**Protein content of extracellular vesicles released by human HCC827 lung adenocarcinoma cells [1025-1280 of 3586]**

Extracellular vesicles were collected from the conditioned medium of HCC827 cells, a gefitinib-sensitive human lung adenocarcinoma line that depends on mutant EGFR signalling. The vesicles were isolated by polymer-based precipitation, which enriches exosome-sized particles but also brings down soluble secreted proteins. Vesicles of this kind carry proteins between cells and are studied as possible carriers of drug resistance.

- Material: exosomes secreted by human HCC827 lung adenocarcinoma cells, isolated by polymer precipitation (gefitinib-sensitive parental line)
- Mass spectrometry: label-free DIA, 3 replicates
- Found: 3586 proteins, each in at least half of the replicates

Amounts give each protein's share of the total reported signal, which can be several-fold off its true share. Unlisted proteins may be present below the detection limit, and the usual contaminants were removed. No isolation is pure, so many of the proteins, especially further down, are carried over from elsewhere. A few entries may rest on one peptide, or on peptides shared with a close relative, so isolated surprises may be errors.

- Annexin A5 (ANXA5) [0.012%]
- Translin (TSN) [0.012%]
- Coatomer subunit gamma-2 (COPG2) [0.012%]
- Geranylgeranyl transferase type-2 subunit alpha (RABGGTA) [0.012%]
- Queuine tRNA-ribosyltransferase accessory subunit 2 (QTRT2) [0.012%]
- Ribonuclease P protein subunit p30 (RPP30) [0.012%]
- Acyl-coenzyme A thioesterase 2, mitochondrial (ACOT2/ACOT1) [0.012%]
- Tyrosine-protein phosphatase non-receptor type 11 (PTPN11) [0.012%]
- Histone deacetylase 1 (HDAC1) [0.012%]
- Putative small nuclear ribonucleoprotein G-like protein 15 (SNRPGP15/SNRPG) [0.012%]
- Tubulin alpha chain-like 3 (TUBAL3) [0.012%]
- EGF-like repeat and discoidin I-like domain-containing protein 3 (EDIL3) [0.012%]
- Huntingtin-interacting protein 1-related protein (HIP1R) [0.012%]
- F-actin-capping protein subunit alpha-2 (CAPZA2) [0.012%]
- CTP synthase 1 (CTPS1) [0.012%]
- Vacuolar protein sorting-associated protein VTA1 homolog (VTA1) [0.012%]
- Beta-1,4-galactosyltransferase 4 (B4GALT4) [0.012%]
- DNA-directed RNA polymerase II subunit RPB3 (POLR2C) [0.012%]
- Epsin-2 (EPN2) [0.012%]
- Exostosin-2 (EXT2) [0.012%]
- Tetraspanin-14 (TSPAN14) [0.012%]
- HEAT repeat-containing protein 3 (HEATR3) [0.012%]
- Collagen alpha-3(VI) chain (COL6A3) [0.012%]
- Pigment epithelium-derived factor (SERPINF1) [0.012%]
- cAMP-dependent protein kinase type II-alpha regulatory subunit (PRKAR2A) [0.012%]
- Transportin-3 (TNPO3) [0.012%]
- Glucose 1,6-bisphosphate synthase (PGM2L1) [0.012%]
- AP-2 complex subunit alpha-2 (AP2A2) [0.012%]
- AP-3 complex subunit beta-1 (AP3B1) [0.012%]
- Serpin H1 (SERPINH1) [0.012%]
- Signal recognition particle subunit SRP72 (SRP72) [0.012%]
- Eukaryotic translation initiation factor 4 gamma 1 (EIF4G1) [0.012%]
- Exostosin-1 (EXT1) [0.012%]
- Glycodelin (PAEP) [0.012%]
- Protein-L-isoaspartate(D-aspartate) O-methyltransferase (PCMT1) [0.012%]
- Guanine nucleotide-binding protein G(i) subunit alpha-3 (GNAI3) [0.012%]
- Creatine kinase M-type (CKM) [0.012%]
- RelA-associated inhibitor (PPP1R13L) [0.012%]
- AP-2 complex subunit alpha-1 (AP2A1) [0.012%]
- Insulin-like growth factor 2 mRNA-binding protein 3 (IGF2BP3) [0.012%]
- AH receptor-interacting protein (AIP) [0.012%]
- DNA-directed RNA polymerase III subunit RPC6 (POLR3F) [0.012%]
- Calreticulin (CALR) [0.011%]
- Prostaglandin F2 receptor negative regulator (PTGFRN) [0.011%]
- Large ribosomal subunit protein uL11 (RPL12) [0.011%]
- Glia maturation factor beta (GMFB) [0.011%]
- Cysteine-rich motor neuron 1 protein (CRIM1) [0.011%]
- Dedicator of cytokinesis protein 11 (DOCK11) [0.011%]
- E3 ubiquitin-protein ligase RNF213 (RNF213) [0.011%]
- AT-rich interactive domain-containing protein 1A (ARID1A) [0.011%]
- Leucine-rich repeat flightless-interacting protein 1 (LRRFIP1) [0.011%]
- Semaphorin-3B (SEMA3B) [0.011%]
- Inactive tyrosine-protein kinase 7 (PTK7) [0.011%]
- Exportin-4 (XPO4) [0.011%]
- ATP-dependent 6-phosphofructokinase, muscle type (PFKM) [0.011%]
- Cytosolic 10-formyltetrahydrofolate dehydrogenase (ALDH1L1) [0.011%]
- Peroxisomal multifunctional enzyme type 2 (HSD17B4) [0.011%]
- Semaphorin-4B (SEMA4B) [0.011%]
- Insulin-degrading enzyme (IDE) [0.011%]
- Rab GDP dissociation inhibitor alpha (GDI1) [0.011%]
- ATP-dependent 6-phosphofructokinase, platelet type (PFKP) [0.011%]
- CCR4-NOT transcription complex subunit 9 (CNOT9) [0.011%]
- Synaptojanin-1 (SYNJ1) [0.011%]
- Glycosaminoglycan xylosylkinase (FAM20B) [0.011%]
- Complement C1q tumor necrosis factor-related protein 6 (C1QTNF6) [0.011%]
- Large ribosomal subunit protein uL3 (RPL3) [0.011%]
- D-glucuronyl C5-epimerase (GLCE) [0.011%]
- Geranylgeranyl transferase type-2 subunit beta (RABGGTB) [0.011%]
- Tissue factor (F3) [0.011%]
- Splicing factor 3A subunit 1 (SF3A1) [0.011%]
- Peptidyl-prolyl cis-trans isomerase NIMA-interacting 1 (PIN1) [0.011%]
- General transcription factor 3C polypeptide 1 (GTF3C1) [0.011%]
- Alkaline phosphatase, placental type (ALPP/ALPG) [0.011%]
- Putative heat shock protein HSP 90-beta 4 (HSP90AB4P) [0.011%]
- dCTP pyrophosphatase 1 (DCTPP1) [0.011%]
- V-type proton ATPase subunit C 1 (ATP6V1C1) [0.011%]
- Mediator of DNA damage checkpoint protein 1 (MDC1) [0.011%]
- Calpain small subunit 1 (CAPNS1) [0.011%]
- Phosphoacetylglucosamine mutase (PGM3) [0.011%]
- Lysosomal Pro-X carboxypeptidase (PRCP) [0.011%]
- Histone H2B type 1-K (H2BC12/H2BC12L/H2BC5/…) [0.011%]
- Huntingtin-interacting protein 1 (HIP1) [0.011%]
- Leucine-rich repeat and WD repeat-containing protein 1 (LRWD1) [0.011%]
- 2'-5'-oligoadenylate synthase 3 (OAS3) [0.011%]
- Tumor susceptibility gene 101 protein (TSG101) [0.011%]
- Peptidyl-prolyl cis-trans isomerase D (PPID) [0.011%]
- Aspartyl aminopeptidase (DNPEP) [0.011%]
- Annexin A4 (ANXA4) [0.011%]
- Mitogen-activated protein kinase 1 (MAPK1) [0.011%]
- Ubiquitin-like modifier-activating enzyme 6 (UBA6) [0.011%]
- ATP synthase F(1) complex subunit beta, mitochondrial (ATP5F1B) [0.011%]
- Nuclear receptor corepressor 1 (NCOR1) [0.011%]
- Creatine kinase B-type (CKB) [0.011%]
- Tyrosine-protein kinase Lyn (LYN) [0.011%]
- Coiled-coil and C2 domain-containing protein 1A (CC2D1A) [0.011%]
- Phosphoribosylformylglycinamidine synthase (PFAS) [0.011%]
- Kinesin light chain 1 (KLC1) [0.011%]
- Ras-related protein Rab-8B (RAB8B) [0.011%, detected in 2 of 3]
- 28S rRNA (cytosine(4447)-C(5))-methyltransferase (NOP2) [0.011%]
- Signal recognition particle 9 kDa protein (SRP9) [0.011%, detected in 2 of 3]
- Cytoplasmic dynein 1 light intermediate chain 2 (DYNC1LI2) [0.011%]
- Xaa-Pro aminopeptidase 1 (XPNPEP1) [0.011%]
- Eukaryotic translation initiation factor 2A (EIF2A) [0.011%]
- Cytosolic non-specific dipeptidase (CNDP2) [0.011%]
- Ras-related protein Rab-7a (RAB7A) [0.011%]
- Protein CLEC16A (CLEC16A) [0.011%]
- Tetratricopeptide repeat protein 27 (TTC27) [0.01%]
- Pleiotropic regulator 1 (PLRG1) [0.01%]
- Structural maintenance of chromosomes protein 1A (SMC1A) [0.01%]
- Complement factor H (CFH) [0.01%]
- Spermidine synthase (SRM) [0.01%]
- Deoxyhypusine synthase (DHPS) [0.01%]
- CCR4-NOT transcription complex subunit 11 (CNOT11) [0.01%]
- Far upstream element-binding protein 1 (FUBP1) [0.01%]
- Ferritin light chain (FTL) [0.01%]
- Putative ATP-dependent RNA helicase DHX57 (DHX57) [0.01%]
- Ferritin heavy chain (FTH1) [0.01%]
- Histone-arginine methyltransferase CARM1 (CARM1) [0.01%]
- Serrate RNA effector molecule homolog (SRRT) [0.01%]
- Muskelin (MKLN1) [0.01%]
- Formin-binding protein 1 (FNBP1) [0.01%]
- DNA-directed RNA polymerases I and III subunit RPAC1 (POLR1C) [0.01%]
- F-actin-uncapping protein LRRC16A (CARMIL1) [0.01%]
- RUN and FYVE domain-containing protein 1 (RUFY1) [0.01%]
- Complement factor I (CFI) [0.01%]
- Protein strawberry notch homolog 1 (SBNO1) [0.01%]
- Adenylate kinase 2, mitochondrial (AK2) [0.01%]
- Heterogeneous nuclear ribonucleoprotein D-like (HNRNPDL) [0.01%]
- RNA polymerase-associated protein CTR9 homolog (CTR9) [0.01%]
- Peripheral plasma membrane protein CASK (CASK) [0.01%]
- Fumarate hydratase, mitochondrial (FH) [0.01%]
- Collagen alpha-1(VI) chain (COL6A1) [0.01%]
- Calcium/calmodulin-dependent protein kinase type II subunit delta (CAMK2D) [0.01%]
- Proteasome subunit alpha type-1 (PSMA1) [0.01%]
- Exosome complex component RRP4 (EXOSC2) [0.01%]
- Haloacid dehalogenase-like hydrolase domain-containing protein 3 (HDHD3) [0.01%]
- Large ribosomal subunit protein eL24 (RPL24) [0.01%]
- Protein SEC13 homolog (SEC13) [0.01%]
- Ceramide transfer protein (CERT1) [0.01%]
- Lactadherin (MFGE8) [0.01%]
- 2-(3-amino-3-carboxypropyl)histidine synthase subunit 2 (DPH2) [0.01%]
- Large ribosomal subunit protein uL30 (RPL7) [0.01%]
- Ras-related protein Rap-1b (RAP1B) [0.01%]
- WD40 repeat-containing protein SMU1 (SMU1) [0.01%]
- Lactosylceramide 1,3-N-acetyl-beta-D-glucosaminyltransferase (B3GNT5) [0.0099%]
- HLA class I histocompatibility antigen, alpha chain F (HLA-F) [0.0099%]
- COMM domain-containing protein 9 (COMMD9) [0.0099%]
- DDB1- and CUL4-associated factor 1 (DCAF1) [0.0099%]
- Microtubule-actin cross-linking factor 1, isoforms 1/2/3/4/5 (MACF1) [0.0099%]
- Serine/arginine-rich splicing factor 6 (SRSF6) [0.0099%]
- Far upstream element-binding protein 2 (KHSRP) [0.0099%]
- Papilin (PAPLN) [0.0099%]
- SWI/SNF-related matrix-associated actin-dependent regulator of chromatin subfamily B member 1 (SMARCB1) [0.0099%]
- Cyclin-dependent kinase 7 (CDK7) [0.0098%]
- Proteasomal ubiquitin receptor ADRM1 (ADRM1) [0.0098%]
- Eukaryotic translation elongation factor 1 epsilon-1 (EEF1E1) [0.0098%]
- CD276 antigen (CD276) [0.0098%]
- Neurochondrin (NCDN) [0.0098%]
- MICOS complex subunit MIC60 (IMMT) [0.0098%]
- Cohesin subunit SA-2 (STAG2) [0.0098%]
- THO complex subunit 1 (THOC1) [0.0097%]
- Myosin-10 (MYH10) [0.0097%]
- Golgi reassembly-stacking protein 2 (GORASP2) [0.0097%]
- Mitotic checkpoint protein BUB3 (BUB3) [0.0097%]
- Endoribonuclease Dicer (DICER1) [0.0097%]
- Fermitin family homolog 2 (FERMT2) [0.0097%]
- Low-density lipoprotein receptor-related protein 6 (LRP6) [0.0097%]
- Glycogen synthase kinase-3 beta (GSK3B) [0.0096%]
- BRCA2 and CDKN1A-interacting protein (BCCIP) [0.0096%]
- Vacuolar protein sorting-associated protein 4A (VPS4A) [0.0096%]
- Serine/threonine-protein phosphatase 2A activator (PTPA) [0.0096%]
- Metastasis-associated protein MTA3 (MTA3) [0.0096%]
- NIF3-like protein 1 (NIF3L1) [0.0096%]
- Actin-binding protein WASF2 (WASF2) [0.0096%]
- 1-phosphatidylinositol 4,5-bisphosphate phosphodiesterase gamma-1 (PLCG1) [0.0095%]
- Exocyst complex component 6 (EXOC6) [0.0095%]
- Cytotoxic granule associated RNA binding protein TIA1 (TIA1) [0.0095%]
- Serine/arginine-rich splicing factor 1 (SRSF1) [0.0095%]
- Arylamine N-acetyltransferase 1 (NAT1) [0.0095%]
- Tyrosine-protein phosphatase non-receptor type 1 (PTPN1) [0.0095%]
- Small ribosomal subunit protein uS4 (RPS9) [0.0095%]
- Ubiquitin-protein ligase E3A (UBE3A) [0.0094%]
- Nuclear receptor coactivator 5 (NCOA5) [0.0094%]
- E3 ubiquitin-protein ligase UBR2 (UBR2) [0.0094%]
- Beta-arrestin-1 (ARRB1) [0.0094%]
- Complement C1q tumor necrosis factor-related protein 3 (C1QTNF3) [0.0094%]
- eIF5-mimic protein 1 (BZW2) [0.0094%]
- WD repeat-containing protein 75 (WDR75) [0.0094%]
- TBC1 domain family member 23 (TBC1D23) [0.0094%]
- Nucleolar protein 58 (NOP58) [0.0094%]
- Ubiquitin-like-conjugating enzyme ATG3 (ATG3) [0.0094%]
- Transducin beta-like protein 3 (TBL3) [0.0094%]
- Cytochrome c oxidase subunit 5B, mitochondrial (COX5B) [0.0094%]
- C-terminal-binding protein 1 (CTBP1) [0.0093%]
- Melanoma-associated antigen D2 (MAGED2) [0.0093%]
- Nuclear autoantigenic sperm protein (NASP) [0.0093%]
- Anaphase-promoting complex subunit 7 (ANAPC7) [0.0093%]
- E3 UFM1-protein ligase 1 (UFL1) [0.0093%]
- Beta-1,3-galactosyltransferase 6 (B3GALT6) [0.0093%, detected in 2 of 3]
- Translation initiation factor eIF2B subunit gamma (EIF2B3) [0.0093%]
- Ubiquitin conjugation factor E4 A (UBE4A) [0.0093%]
- Soluble calcium-activated nucleotidase 1 (CANT1) [0.0093%]
- Lamin-B1 (LMNB1) [0.0093%]
- Endophilin-B2 (SH3GLB2) [0.0093%]
- DNA-directed RNA polymerase I subunit RPA2 (POLR1B) [0.0093%]
- DnaJ homolog subfamily A member 1 (DNAJA1) [0.0093%]
- Lys-63-specific deubiquitinase BRCC36 (BRCC3) [0.0092%]
- Beta-1,3-N-acetylglucosaminyltransferase lunatic fringe (LFNG) [0.0092%]
- Pyruvate dehydrogenase E1 component subunit beta, mitochondrial (PDHB) [0.0092%, detected in 2 of 3]
- Toll-interacting protein (TOLLIP) [0.0092%]
- BRISC and BRCA1-A complex member 2 (BABAM2) [0.0092%]
- Tropomyosin alpha-3 chain (TPM3) [0.0092%]
- DNA polymerase alpha catalytic subunit (POLA1) [0.0091%]
- Ras-related protein Rab-10 (RAB10) [0.0091%]
- Thioredoxin (TXN) [0.0091%]
- Vacuolar protein sorting-associated protein 29 (VPS29) [0.0091%]
- Tetratricopeptide repeat protein 39B (TTC39B) [0.0091%]
- Mitochondrial protein C2orf69 (C2orf69) [0.0091%]
- Diamine oxidase [copper-containing] (AOC1) [0.0091%]
- Axin interactor, dorsalization-associated protein (AIDA) [0.0091%]
- Leucine-rich repeat-containing protein 40 (LRRC40) [0.009%]
- tRNA (guanine(26)-N(2))-dimethyltransferase (TRMT1) [0.009%]
- ADP-ribosylation factor-like protein 1 (ARL1) [0.009%]
- Serine/threonine-protein phosphatase 4 regulatory subunit 1 (PPP4R1) [0.009%]
- Set1/Ash2 histone methyltransferase complex subunit ASH2 (ASH2L) [0.009%]
- Golgi phosphoprotein 3 (GOLPH3) [0.009%]
- Protein O-GlcNAcase (OGA) [0.009%]
- Glutamate dehydrogenase 1, mitochondrial (GLUD1) [0.009%]
- Synaptobrevin homolog YKT6 (YKT6) [0.009%]
- Glutathione peroxidase 3 (GPX3) [0.0089%]
- EH domain-containing protein 4 (EHD4) [0.0089%]
- Sodium-dependent multivitamin transporter (SLC5A6) [0.0089%]
- Tetratricopeptide repeat protein 13 (TTC13) [0.0089%]
- NAD(P)H dehydrogenase [quinone] 1 (NQO1) [0.0089%]
- Prolyl endopeptidase-like (PREPL) [0.0089%]
- Beta-hexosaminidase subunit alpha (HEXA) [0.0089%]
- Urokinase plasminogen activator surface receptor (PLAUR) [0.0089%]
- C-Jun-amino-terminal kinase-interacting protein 4 (SPAG9) [0.0089%]
- Serine/arginine-rich splicing factor 11 (SRSF11) [0.0089%]
- Ras-related protein Rab-34 (RAB34) [0.0089%]
- Galactose-1-phosphate uridylyltransferase (GALT) [0.0089%]
- ADP-ribosylation factor GTPase-activating protein 2 (ARFGAP2) [0.0089%, detected in 2 of 3]
- Tight junction protein 1 (TJP1) [0.0089%]
- Ubiquitin carboxyl-terminal hydrolase 32 (USP32) [0.0089%]
- Acyl-protein thioesterase 2 (LYPLA2) [0.0089%]
- Hexokinase-1 (HK1) [0.0088%]
- Heterogeneous nuclear ribonucleoproteins C1/C2 (HNRNPC) [0.0088%]
- Hypoxanthine-guanine phosphoribosyltransferase (HPRT1) [0.0088%]
- Coiled-coil domain-containing protein 22 (CCDC22) [0.0088%]
- Ataxin-2-like protein (ATXN2L) [0.0088%]
- Low molecular weight phosphotyrosine protein phosphatase (ACP1) [0.0088%]
- Polyamine deacetylase HDAC10 (HDAC10) [0.0088%]
- Tetraspanin-15 (TSPAN15) [0.0088%]
- Arf-GAP with dual PH domain-containing protein 1 (ADAP1) [0.0088%]
- Condensin complex subunit 3 (NCAPG) [0.0088%]
- Interstitial collagenase (MMP1) [0.0088%]